== Proteins in exosomes released by Toxoplasma gondii tachyzoites from infected mice ==

Exosomes are small extracellular vesicles that form inside endosomes and are released when multivesicular bodies fuse with the plasma membrane. Here they were separated from the material released by Toxoplasma gondii tachyzoites that had been harvested from infected mice. Only parasite proteins were searched for.

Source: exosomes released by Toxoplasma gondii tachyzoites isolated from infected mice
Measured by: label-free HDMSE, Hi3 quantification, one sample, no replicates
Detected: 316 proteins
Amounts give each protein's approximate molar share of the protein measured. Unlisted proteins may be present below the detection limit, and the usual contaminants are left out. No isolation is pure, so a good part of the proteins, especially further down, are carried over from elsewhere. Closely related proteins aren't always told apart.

Rank,Gene,Protein,Share (%)
1,TGGT1_411760,Actin,6.2
2,TGGT1_233460,SAG-related sequence SRS29B,5
3,TGGT1_209030,Actin ACT1,4.4
4,TGGT1_239260,Histone H4,3.2
5,TGGT1_271050,SAG-related sequence SRS34A,2.9
6,TGGT1_315320,SAG-related sequence SRS52A,2.5
7,TGGT1_286420A,Elongation factor 1-alpha,1.9
8,TGGT1_221620,Tubulin beta chain,1.8
9,TGGT1_363030,Rhoptry protein ROP8,1.8
10,TGGT1_294200,Glucose-6-phosphate 1-dehydrogenase,1.7
11,TGGT1_410360,Putative transmembrane protein,1.6
12,TGGT1_220950,Mitochondrial association factor 1,1.5
13,TGGT1_261240,Histone H3,1.4
14,TGGT1_275440,Dense granule protein GRA6,1.4
15,TGGT1_288650,Dense granule protein GRA12,1.3
16,TGGT1_308020,SAG-related sequence SRS57,1.3
17,TGGT1_203310,Dense granule protein GRA7,1.2
18,TGGT1_300200,Histone H2A,1.1
19,TGGT1_410370,Putative transmembrane protein,1.1
20,TGGT1_316400B,Tubulin alpha chain,1.1
21,TGGT1_232300,40S ribosomal protein S3,1
22,TGGT1_219850,proline--tRNA ligase,1
23,TGGT1_273760,Heat shock protein HSP70,0.99
24,TGGT1_260240,,0.94
25,TGGT1_227280,Dense granule protein GRA3,0.85
26,TGGT1_214770,Putative small GTP binding protein rab1a,0.85
27,TGGT1_257340,Ras family protein,0.76
28,TGGT1_248340,GTP-binding nuclear protein,0.73
29,TGGT1_213280,SAG-related sequence SRS25,0.72
30,TGGT1_239890,SCP family extracellular subfamily protein,0.67
31,TGGT1_309590,Rhoptry protein ROP1,0.62
32,TGGT1_276140,ADP ribosylation factor ARF1,0.62
33,TGGT1_308840,SAG-related sequence SRS51,0.62
34,TGGT1_234450,,0.59
35,TGGT1_201390,Transmembrane protein,0.59
36,TGGT1_254720,Dense granule protein GRA8,0.59
37,TGGT1_289690,Glyceraldehyde-3-phosphate dehydrogenase,0.58
38,TGGT1_300260,threonine--tRNA ligase,0.57
39,TGGT1_226960,Pyrophosphate--fructose 6-phosphate 1-phosphotransferase,0.57
40,TGGT1_263700,Ribosomal protein RPS14,0.55
41,TGGT1_268850,phosphopyruvate hydratase,0.55
42,TGGT1_295125,Rhoptry protein ROP4,0.54
43,TGGT1_238150,Transmembrane protein,0.52
44,TGGT1_248460,Putative ubiquitin,0.52
45,TGGT1_319350,SAG-related sequence SRS17B,0.52
46,TGGT1_227620,Dense granule protein GRA2,0.52
47,TGGT1_201680,Putative eukaryotic initiation factor-3 subunit 10,0.51
48,TGGT1_225080,Ribosomal protein RPS18,0.49
49,TGGT1_216650,S15 sporozoite-expressed protein,0.49
50,TGGT1_288380,Heat shock protein HSP90,0.49
51,TGGT1_291890,Microneme protein MIC1,0.49
52,TGGT1_232350,L-lactate dehydrogenase,0.49
53,TGGT1_308090,Rhoptry protein ROP5,0.48
54,TGGT1_258870B,Transmembrane protein,0.48
55,TGGT1_249250,Ribosomal protein RPL35A,0.48
56,TGGT1_320050,Ribosomal protein RPL5,0.47
57,TGGT1_245460,40S ribosomal protein S8,0.46
58,TGGT1_411470,Putative transmembrane protein,0.45
59,TGGT1_239740,Dense granule protein GRA14,0.44
60,TGGT1_286450,Dense granule protein GRA5,0.44
61,TGGT1_270240,,0.43
62,TGGT1_266060,Small ribosomal subunit protein uS2,0.42
63,TGGT1_305860,Calcium-dependent protein kinase 1,0.39
64,TGGT1_270380,Ribosomal protein RPS13,0.38
65,TGGT1_262670,60S ribosomal protein L18a,0.36
66,TGGT1_267140,,0.35
67,TGGT1_270510,asparagine--tRNA ligase,0.34
68,TGGT1_232280,Immune mapped protein 2 N-terminal domain-containing protein,0.34
69,TGGT1_294350,,0.34
70,TGGT1_288360,"Tryptophan--tRNA ligase, cytoplasmic",0.33
71,TGGT1_263040,,0.33
72,TGGT1_294800B,Putative elongation factor 1-alpha (EF-1-ALPHA),0.32
73,TGGT1_309120,Ribosomal protein RPL4,0.32
74,TGGT1_226430,Reticulon-like protein,0.32
75,TGGT1_212290,Ribosomal protein RPS19,0.31
76,TGGT1_273130,SAG-related sequence SRS30A,0.31
77,TGGT1_293430,Transmembrane protein,0.31
78,TGGT1_295110,Rhoptry protein ROP7,0.3
79,TGGT1_208850,SAG-related sequence SRS11,0.29
80,TGGT1_228170,Inner membrane complex protein IMC2A,0.29
81,TGGT1_319920,Dihydrolipoamide acetyltransferase component of pyruvate dehydrogenase complex,0.29
82,TGGT1_290950,Clathrin heavy chain,0.28
83,TGGT1_223920,Rhoptry neck protein RON3,0.27
84,TGGT1_313390,Ribosomal protein RPL6,0.27
85,TGGT1_214575,Uncharacterized protein,0.26
86,TGGT1_288720,Ribosomal protein RPL10,0.26
87,TGGT1_310700,Serine/threonine-protein phosphatase,0.26
88,TGGT1_236040,Fructose-bisphosphate aldolase,0.26
89,TGGT1_310420,,0.26
90,TGGT1_320020,"Transporter, major facilitator family protein",0.25
91,TGGT1_215260,,0.25
92,TGGT1_279100,Transmembrane protein,0.24
93,TGGT1_205250,Rhoptry protein ROP18,0.24
94,TGGT1_292130,Ribosomal protein RPL13A,0.24
95,TGGT1_262710,Copper transport protein,0.24
96,TGGT1_292220,PCI domain-containing protein,0.23
97,TGGT1_299780,Transmembrane protein,0.22
98,TGGT1_232710,Small ribosomal subunit protein eS1,0.22
99,TGGT1_226380,Transmembrane protein,0.22
100,TGGT1_204340,Transmembrane protein,0.22
101,TGGT1_300310,"26S proteasome regulatory subunit, S6a family AAA ATpase",0.21
102,TGGT1_215460,40S ribosomal protein S24,0.21
103,TGGT1_257530,"Transporter, major facilitator family protein",0.21
104,TGGT1_217570,,0.21
105,TGGT1_204020,Ribosomal protein RPL8,0.2
106,TGGT1_263070,non-specific serine/threonine protein kinase,0.2
107,TGGT1_247550,Heat shock protein HSP60,0.2
108,TGGT1_251540,Dense granule protein GRA9,0.2
109,TGGT1_266640,Acetyl-coenzyme A synthetase,0.19
110,TGGT1_212300,Transmembrane protein,0.19
111,TGGT1_309760,Uncharacterized protein,0.19
112,TGGT1_267080,26S proteasome regulatory subunit 4 homolog,0.19
113,TGGT1_236650,RNA helicase,0.19
114,TGGT1_310640,Phosphorylase family protein,0.19
115,TGGT1_244110,Nucleosome assembly protein (Nap) protein,0.18
116,TGGT1_210690,40S ribosomal protein S6,0.18
117,TGGT1_318150,"Transporter, major facilitator family protein",0.18
118,TGGT1_224460,Putative aminopeptidase n,0.18
119,TGGT1_255260,Apical membrane antigen AMA1,0.18
120,TGGT1_229950,Putative 26S proteasome regulatory subunit 6b,0.17
121,TGGT1_228470,Ribosomal protein L15,0.17
122,TGGT1_312270,Rhoptry protein ROP13,0.17
123,TGGT1_251870,Histone H2B,0.17
124,TGGT1_289650,phosphoenolpyruvate carboxykinase (ATP),0.17
125,TGGT1_254440,Ribosomal protein RPL12,0.17
126,TGGT1_310080,AMP-binding enzyme domain-containing protein,0.17
127,TGGT1_231970,Pre-mRNA processing splicing factor PRP8,0.17
128,TGGT1_228210,26S proteasome regulatory subunit,0.17
129,TGGT1_278660,P-type sodium-transporting ATPase4,0.16
130,TGGT1_258580,Rhoptry protein ROP17,0.16
131,TGGT1_263090,14-3-3 protein,0.16
132,TGGT1_247510,fructose-bisphosphatase,0.16
133,TGGT1_273520,Eukaryotic translation initiation factor 3 subunit E,0.16
134,TGGT1_309560,Nmda receptor glutamate-binding chain,0.16
135,TGGT1_284560,,0.16
136,TGGT1_320480,Rab11b,0.16
137,TGGT1_259550,Dihydropteroate synthase,0.16
138,TGGT1_273090,Cell division protein CDC48CY,0.15
139,TGGT1_273460,Eukaryotic translation initiation factor 3 subunit L,0.15
140,TGGT1_245680,,0.15
141,TGGT1_263180,Myosin D,0.15
142,TGGT1_314810,Ribosomal protein RPL7,0.14
143,TGGT1_297880,Dense granule protein DG32,0.14
144,TGGT1_208830,Uncharacterized protein,0.14
145,TGGT1_297470,Putative myosin light chain 2,0.14
146,TGGT1_300100,Rhoptry neck protein RON2,0.14
147,TGGT1_215980,Transmembrane protein,0.14
148,TGGT1_293440,Transmembrane protein,0.13
149,TGGT1_202830,Putative Elicitor-responsive protein,0.13
150,TGGT1_238180,,0.13
151,TGGT1_220240,Transmembrane protein,0.13
152,TGGT1_213350,Ribosomal protein RPS15,0.13
153,TGGT1_309210,Putative peroxiredoxin 6,0.13
154,TGGT1_305520,Small ribosomal subunit protein uS5,0.13
155,TGGT1_234380,Uncharacterized protein,0.12
156,TGGT1_313190,Rab18/RabC-family small GTPase,0.12
157,TGGT1_311720,Chaperonin protein BiP,0.12
158,TGGT1_319340,Kelch motif protein,0.12
159,TGGT1_289750,Ribosomal-ubiquitin protein RPL40,0.12
160,TGGT1_226860,SAG-related sequence SRS67,0.12
161,TGGT1_242070,cAMP-dependent protein kinase regulatory subunit,0.12
162,TGGT1_214320,Hexose transporter 1,0.12
163,TGGT1_269250,Mov34/MPN/PAD-1 family protein,0.11
164,TGGT1_200360,Transmembrane protein,0.11
165,TGGT1_225160,Transmembrane protein,0.11
166,TGGT1_313410,Proteasome 26S regulatory subunit,0.11
167,TGGT1_249390,Glutamate/leucine/phenylalanine/valine dehydrogenase family protein,0.11
168,TGGT1_288300,,0.11
169,TGGT1_268590,Rhomboid-like protease,0.11
170,TGGT1_217680,Uncharacterized protein,0.11
171,TGGT1_222170,Dense-granule antigen DG32,0.11
172,TGGT1_294620,Eukaryotic translation initiation factor 3 subunit C,0.11
173,TGGT1_256770,RNA helicase,0.11
174,TGGT1_268860,phosphopyruvate hydratase,0.11
175,TGGT1_236890,Transmembrane protein,0.11
176,TGGT1_239760,,0.1
177,TGGT1_310490,,0.1
178,TGGT1_216730,MCM2/3/5 family protein,0.1
179,TGGT1_205700,peptidylprolyl isomerase,0.1
180,TGGT1_249990,Microtubule-binding protein,0.1
181,TGGT1_252390,Transmembrane protein,0.1
182,TGGT1_280380,poly(ADP-ribose) glycohydrolase,0.1
183,TGGT1_260260,Ribosomal protein RPP1,0.1
184,TGGT1_275810,,0.099
185,TGGT1_309600,Uncharacterized protein,0.099
186,TGGT1_254470,Transmembrane protein,0.098
187,TGGT1_277500,Putative 26S proteasome regulatory subunit 7,0.097
188,TGGT1_230480,,0.097
189,TGGT1_312480,uracil phosphoribosyltransferase,0.096
190,TGGT1_248880,GTPase RAB7,0.095
191,TGGT1_263060,Proteasome/cyclosome repeat-containing protein,0.094
192,TGGT1_215060,,0.094
193,TGGT1_207840,,0.093
194,TGGT1_219800,Vacuolar proton pump subunit B,0.092
195,TGGT1_256970,H(+)-transporting two-sector ATPase,0.089
196,TGGT1_278830,Glucose-6-phosphate 1-dehydrogenase,0.087
197,TGGT1_318230,Phosphoglycerate kinase,0.086
198,TGGT1_263850,Uncharacterized protein,0.086
199,TGGT1_205470,Putative translation elongation factor 2 family protein,0.085
200,TGGT1_224850,Polyadenylate-binding protein,0.085
201,TGGT1_248480,,0.084
202,TGGT1_261250,Histone H2A,0.084
203,TGGT1_249870,,0.083
204,TGGT1_251690,serine--tRNA ligase,0.083
205,TGGT1_262050,Rhoptry kinase family protein ROP39,0.083
206,TGGT1_240060,Uncharacterized protein,0.083
207,TGGT1_293470,Immune mapped protein 2 N-terminal domain-containing protein,0.083
208,TGGT1_219540,Alanine--tRNA ligase,0.081
209,TGGT1_286080,Elongation factor 2 family protein,0.08
210,TGGT1_229210,Putative small nuclear ribonucleoprotein polypeptide A,0.079
211,TGGT1_257990,Putative heat shock protein 101,0.079
212,TGGT1_313010,,0.078
213,TGGT1_227290,Histone deacetylase,0.078
214,TGGT1_290930,,0.078
215,TGGT1_229670,,0.077
216,TGGT1_239100,40S ribosomal protein S7,0.076
217,TGGT1_243800,Putative long-chain fatty acid CoA ligase,0.074
218,TGGT1_318510,Vesicle-fusing ATPase,0.073
219,TGGT1_205510,Putative nucleolar protein 5,0.073
220,TGGT1_232250,Catalase,0.072
221,TGGT1_258870A,Transmembrane protein,0.072
222,TGGT1_315680,,0.071
223,TGGT1_207440,Ribosomal protein RPS4,0.071
224,TGGT1_244560,Putative heat shock protein 90,0.07
225,TGGT1_267810,Rab 5,0.07
226,TGGT1_305340,Corepressor complex CRC230,0.069
227,TGGT1_218410,60S acidic ribosomal protein P0,0.069
228,TGGT1_222860,Eukaryotic translation initiation factor 3 subunit B,0.068
229,TGGT1_311470,Rhoptry neck protein RON5,0.067
230,TGGT1_318430,L-lactate dehydrogenase,0.067
231,TGGT1_261210,Putative 26s proteasome subunit p55,0.066
232,TGGT1_320210,Pre-mRNA-processing factor 19,0.066
233,TGGT1_361650,Proteasome/cyclosome repeat protein,0.066
234,TGGT1_258462,Transmembrane protein,0.063
235,TGGT1_261010,,0.062
236,TGGT1_216790,Putative ATP-binding cassette sub-family E member 1,0.062
237,TGGT1_218520,Microneme protein MIC6,0.06
238,TGGT1_249900,ADP/ATP translocase,0.059
239,TGGT1_250830,SAC3/GANP family protein,0.059
240,TGGT1_212250,,0.059
241,TGGT1_216880,Guanine nucleotide-binding protein,0.059
242,TGGT1_235470,Myosin A,0.058
243,TGGT1_308970,Transmembrane protein,0.058
244,TGGT1_249200,,0.058
245,TGGT1_203990,Rhoptry protein ROP12,0.056
246,TGGT1_245470,"Mitotic checkpoint protein, BUB3 family protein",0.055
247,TGGT1_304740,non-specific serine/threonine protein kinase,0.055
248,TGGT1_293690,Profilin,0.054
249,TGGT1_239820,D-3-phosphoglycerate dehydrogenase,0.054
250,TGGT1_301440,non-specific serine/threonine protein kinase,0.054
251,TGGT1_311430,rRNA 2'-O-methyltransferase fibrillarin,0.054
252,TGGT1_202200,Inositol polyphosphate-related phosphatase domain-containing protein,0.053
253,TGGT1_237015,Transmembrane protein,0.052
254,TGGT1_283780,Glucose-6-phosphate isomerase,0.052
255,TGGT1_217530,Transmembrane protein,0.052
256,TGGT1_318160,MSP (Major sperm protein) domain-containing protein,0.052
257,TGGT1_247440,Transmembrane protein,0.05
258,TGGT1_267060,Ribosomal protein RPL14,0.05
259,TGGT1_256760,Pyruvate kinase,0.049
260,TGGT1_216860,RNA helicase,0.049
261,TGGT1_215470,Ribosomal protein,0.049
262,TGGT1_315740,,0.049
263,TGGT1_256990,glycine--tRNA ligase,0.048
264,TGGT1_304500,,0.048
265,TGGT1_289680,Ras-related protein Rab11,0.048
266,TGGT1_225050,Adenosylhomocysteinase,0.048
267,TGGT1_269840,Proteasome regulatory subunit,0.048
268,TGGT1_206470,Dihydrolipoyl dehydrogenase,0.047
269,TGGT1_246130,Serpin (Serine proteinase inhibitor) superfamily protein,0.046
270,TGGT1_273468,,0.046
271,TGGT1_249030,Endonuclease/exonuclease/phosphatase family protein,0.045
272,TGGT1_242330,,0.045
273,TGGT1_240810,Transporter,0.044
274,TGGT1_306330,Phospholipase,0.044
275,TGGT1_312050,Putative small GTPase Rab2,0.044
276,TGGT1_262620,RNA recognition motif-containing protein,0.043
277,TGGT1_275750,Small nuclear ribonucleoprotein E,0.043
278,TGGT1_243930,Uncharacterized protein,0.043
279,TGGT1_231770,,0.041
280,TGGT1_237180,Uncharacterized protein,0.04
281,TGGT1_263050,60S ribosomal protein L13,0.04
282,TGGT1_215775,Rhoptry protein ROP8,0.039
283,TGGT1_266660,Mediator complex subunit MED9,0.039
284,TGGT1_240090,non-specific serine/threonine protein kinase,0.037
285,TGGT1_251500,Eukaryotic translation initiation factor 3 subunit H,0.035
286,TGGT1_254900,Proteasome subunit beta,0.035
287,TGGT1_230960,"Putative splicing factor 3b, subunit 3",0.034
288,TGGT1_291960,Rhoptry kinase family protein ROP40 (Incomplete catalytic triad),0.034
289,TGGT1_297900,Uncharacterized protein,0.034
290,TGGT1_265450,Phosphotransferase,0.033
291,TGGT1_211680,Protein disulfide-isomerase,0.031
292,TGGT1_309180,,0.031
293,TGGT1_300280,Sm protein B,0.03
294,TGGT1_240610,,0.03
295,TGGT1_249590,Proteasome subunit alpha type,0.03
296,TGGT1_219590,RuvB-like helicase,0.028
297,TGGT1_290200,"NAD/NADP octopine/nopaline dehydrogenase, alpha-helical domain-containing protein",0.027
298,TGGT1_243920,,0.027
299,TGGT1_275650,Uncharacterized protein,0.026
300,TGGT1_248890,,0.025
301,TGGT1_293850,,0.025
302,TGGT1_228630,MIR domain-containing protein,0.024
303,TGGT1_249180,Bifunctional dihydrofolate reductase-thymidylate synthase,0.023
304,TGGT1_294770,,0.023
305,TGGT1_203610,Putative 3'-5' exoribonuclease csl4,0.023
306,TGGT1_235970,protein-synthesizing GTPase,0.019
307,TGGT1_240730,,0.018
308,TGGT1_310850,,0.017
309,TGGT1_252430,START-2 domain protein,0.016
310,TGGT1_258458,Uncharacterized protein,0.013
311,TGGT1_229910,,0.011
312,TGGT1_284550,,0.0097
313,TGGT1_209985,,0.0091
314,TGGT1_223140,tRNA binding domain-containing protein,0.0088
315,TGGT1_237820,,0.0062
316,TGGT1_244390,Coatomer epsilon subunit protein,0.004

Actin and the SRS surface antigens (SRS29B, SRS34A, SRS52A, SRS57) lead the list. Histones H4, H3 and H2A and several ribosomal proteins (S3, RPS14, RPS18) are also high. Small GTPases tied to membrane traffic, including Rab1a, ARF1 and a Ras-family protein, appear among the abundant proteins. The data come from a single preparation.